**Pseudomonas putida UDP-N-acetylmuramate--L-alanyl-gamma-D-glutamyl-meso-2,6-diaminoheptandioate ligase (mpl)**

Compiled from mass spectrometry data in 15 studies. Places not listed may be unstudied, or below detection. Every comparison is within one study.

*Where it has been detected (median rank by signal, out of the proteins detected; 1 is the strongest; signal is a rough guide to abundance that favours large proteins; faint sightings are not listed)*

• cultured cells — no. 510 of 2000 (15 studies, middle half 410 to 780)

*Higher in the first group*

• CRISPRi PP_0812+PP_0813+PP_0814 vs control strain [Pseudomonas putida KT2440 CRISPRi strains engineered for isoprenol production]: 1.8× (n=3)
• CRISPRi PP_0814+PP_0815+PP_1506 vs control strain [Pseudomonas putida KT2440 CRISPRi strains engineered for isoprenol production]: 1.6× (n=3)